VPS26B – VPS26 retromer complex component B in Equus caballus [A0A5F5PX92]

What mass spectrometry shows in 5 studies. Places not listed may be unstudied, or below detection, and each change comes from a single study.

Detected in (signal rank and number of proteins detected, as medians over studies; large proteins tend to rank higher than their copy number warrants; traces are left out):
myofibroblasts — rank 1500 of 3200 (1 study)
left atrium — rank 1500 of 3100 (3 studies, 1400 to 2200)
right atrium — rank 1800 of 3900 (2 studies, 1500 to 2200)
deep digital flexor tendon — rank 1900 of 3900 (1 study)
common digital extensor tendon — rank 1900 of 3800 (1 study)
left ventricle — rank 1800 of 3600 (2 studies, 1300 to 2400)
superficial digital flexor tendon — rank 2100 of 4600 (1 study)
right ventricle — rank 2400 of 4600 (1 study)